Title: Caenorhabditis elegans NADP-dependent oxidoreductase domain-containing protein (CELE_Y39G8B.1)

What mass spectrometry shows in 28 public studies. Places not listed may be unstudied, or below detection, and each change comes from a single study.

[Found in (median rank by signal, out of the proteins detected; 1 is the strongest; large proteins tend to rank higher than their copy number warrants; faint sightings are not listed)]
- young adult	#410 of 3000 (2 studies, 380 to 440)
- larva	#430 of 3300 (1 study)
- dauer larva	#420 of 3100 (1 study)
- whole animal	#530 of 4700 (4 studies, 320 to 660)
- whole body	#470 of 3300 (8 studies, middle half 360 to 690)
- whole organism	#570 of 4100 (6 studies, 390 to 1300)
- embryo	#430 of 1900 (1 study)
- L4 larva	#450 of 1700 (1 study)
- gonad	#690 of 2500 (1 study)
- adult worm	#650 of 2100 (1 study)
- whole worm	#700 of 1400 (1 study)
- intestine	#980 of 2100 (1 study)

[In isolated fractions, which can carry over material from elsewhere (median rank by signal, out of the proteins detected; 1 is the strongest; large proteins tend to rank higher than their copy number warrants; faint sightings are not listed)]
- whole-animal lysate, soluble fraction	#230 of 4000 (1 study)
- whole-animal lysate, insoluble fraction	#400 of 2700 (1 study)
- whole animal, insoluble fraction	#940 of 3900 (1 study)

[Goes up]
- adult day 5 vs adult day 1, in single whole adult Caenorhabditis elegans worms: 1.5x (n=11)
- mobility class C vs mobility class A, in single whole aged Caenorhabditis elegans worms: 1.6x (n=10)
- mobility class C vs mobility class B, in single whole aged Caenorhabditis elegans worms: 1.7x (n=10)

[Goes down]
- adult day 10 vs adult day 5, in single whole adult Caenorhabditis elegans worms: 1.6x (n=10)
- day 5 vs day 1 of adulthood, wild type, in whole adult C. elegans worms: 1.9x (n=4)
- 200 µg/mL silica nanoparticles vs water mock control, in whole 4-day-old adult Caenorhabditis elegans EG1285 unc-47p::GFP GABAergic reporter worms: 1.5x (n=6)

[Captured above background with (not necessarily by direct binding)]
- Sip1 pull-down vs pre-immune serum control, at 37 °C, in antiserum co-immunoprecipitations from lysate of mixed-stage Caenorhabditis elegans worms: 3.4x (n=3)
- Hsp16.2 pull-down vs pre-immune serum control, at 37 °C, in antiserum co-immunoprecipitations from lysate of mixed-stage Caenorhabditis elegans worms: 4.4x (n=3)